BLMH – Bleomycin hydrolase, Sus scrofa [F1RN71]

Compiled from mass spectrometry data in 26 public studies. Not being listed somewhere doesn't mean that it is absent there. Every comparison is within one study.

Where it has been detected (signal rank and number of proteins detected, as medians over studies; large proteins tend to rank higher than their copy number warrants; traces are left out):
- fermented sausage (Sus scrofa with Lactococcus lactis)	#260 of 1900 (1 study)
- breast	#340 of 2200 (1 study)
- blood plasma	#360 of 1000 (1 study)
- kidney	#680 of 3300 (1 study)
- caudate nucleus	#840 of 5100 (1 study)
- liver	#780 of 3700 (2 studies, 710 to 850)
- pancreatic ductal organoids	#1300 of 8300 (1 study)
- skeletal muscle	#830 of 3000 (1 study)
- pancreas	#1300 of 6500 (2 studies, 1200 to 1300)
- longissimus dorsi muscle	#1100 of 5100 (1 study)
- skeletal muscle	#500 of 780 (1 study)
- lung	#1200 of 4200 (2 studies, 1100 to 1300)
- sperm	#750 of 1700 (1 study)
- sperm	#790 of 1800 (1 study)
- artery	#880 of 2100 (1 study)
- proximal colon	#1200 of 3500 (1 study)
- endometrium	#1500 of 5100 (1 study)
- lung lower lobe	#1200 of 3200 (1 study)
- lung	#1200 of 2800 (2 studies, 500 to 1900)
- lung upper lobe	#1200 of 2900 (1 study)
- cecum	#1400 of 3500 (1 study)
- cerebral cortex	#1600 of 4600 (1 study)
- ileum	#1400 of 3300 (1 study)
- heart left ventricle	#1600 of 3500 (1 study)
- peripheral blood mononuclear cells	#1500 of 2800 (1 study)
- jejunum	#1800 of 3500 (1 study)
- anterior pituitary cells	#2500 of 6400 (1 study)
- airway leukocytes	#1600 of 2400 (1 study)
- granulosa cells	#1800 of 3100 (1 study)
- stomach fundus	#1600 of 2400 (1 study)
- distal colon	#2100 of 3200 (1 study)
- duodenum	#2400 of 3500 (1 study)

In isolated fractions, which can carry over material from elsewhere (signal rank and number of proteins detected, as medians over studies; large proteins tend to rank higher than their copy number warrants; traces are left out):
- breast, decellularized extracellular matrix	#140 of 1300 (1 study)

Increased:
- 6 months vs 0 months old, large-body Lijiang pigs [longissimus dorsi muscle of large-body Lijiang pigs]: 3.4-fold (n=3)
- 6 months vs 0 months old, small-body Lijiang pigs [longissimus dorsi muscle of small-body Lijiang pigs]: 3.4-fold (n=3)

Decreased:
- Duchenne muscular dystrophy model (DMD exon 52 deletion) vs wild type [skeletal muscle (tibialis cranialis) of 3.5-month-old pigs]: 1.6-fold (n=3)